A0A5F9DAA7 (Thioredoxin domain-containing protein) in Oryctolagus cuniculus

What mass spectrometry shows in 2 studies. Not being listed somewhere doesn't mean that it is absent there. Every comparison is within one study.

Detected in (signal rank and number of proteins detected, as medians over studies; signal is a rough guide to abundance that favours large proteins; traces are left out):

- heart left ventricle; rank 270 of 4300 (1 study)
- liver; rank 600 of 1100 (1 study)
- liver (Oryctolagus cuniculus with Rabbit haemorrhagic disease virus); rank 680 of 1200 (1 study)